Title: NIPSNAP3A Uncharacterized protein, Gallus gallus [R4GJL1]

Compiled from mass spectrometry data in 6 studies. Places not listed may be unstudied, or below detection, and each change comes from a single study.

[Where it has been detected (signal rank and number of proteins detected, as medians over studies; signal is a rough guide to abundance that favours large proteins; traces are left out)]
liver — no. 280 of 5300 (1 study)
midbrain — no. 880 of 5800 (1 study)
brain — no. 1200 of 6300 (1 study)
chondrogenic micromass culture — no. 1600 of 5900 (1 study)
bursa of Fabricius (Gallus gallus with Reticuloendotheliosis virus) — no. 2500 of 5600 (1 study)

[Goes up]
chondrogenic micromass cultures from chicken embryonic limb bud chondroprogenitor cells | day 15 vs day 1 of chondrogenic culture | 2.7-fold (n=3)
chondrogenic micromass cultures from chicken embryonic limb bud chondroprogenitor cells | day 6 vs day 1 of chondrogenic culture | 1.7-fold (n=3)

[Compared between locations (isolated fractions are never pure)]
Gallus gallus embryo cells | migrasomes (trypsin) vs cell body | 2.2-fold higher (n=2)